**C4B63_11g8 – Succinate--CoA ligase in Trypanosoma cruzi [A0A2V2VS81]**

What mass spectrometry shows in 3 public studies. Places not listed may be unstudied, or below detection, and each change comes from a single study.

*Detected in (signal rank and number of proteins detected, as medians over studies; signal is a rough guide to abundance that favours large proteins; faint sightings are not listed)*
  cultured cells (Trypanosoma cruzi with Rattus norvegicus) [rank 73 of 3100 (1 study)]
  cultured cells [rank 130 of 3200 (1 study)]
  trypomastigotes [rank 170 of 2300 (1 study)]

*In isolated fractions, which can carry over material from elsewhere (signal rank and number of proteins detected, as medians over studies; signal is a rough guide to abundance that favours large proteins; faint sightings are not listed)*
  cultured cells, soluble fraction [rank 70 of 2000 (1 study)]

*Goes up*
  amastigotes vs epimastigotes [Trypanosoma cruzi Sylvio X10 amastigotes purified from infected H9-C2 cardiomyocyte cultures vs Trypanosoma cruzi Sylvio X10 epimastigotes from axenic culture]: 1.5× (n=4)
  cell-derived trypomastigotes vs epimastigotes [Trypanosoma cruzi Sylvio X10 cell culture-derived trypomastigotes from infected H9-C2 cardiomyocyte cultures vs Trypanosoma cruzi Sylvio X10 epimastigotes from axenic culture]: 1.3× (n=4)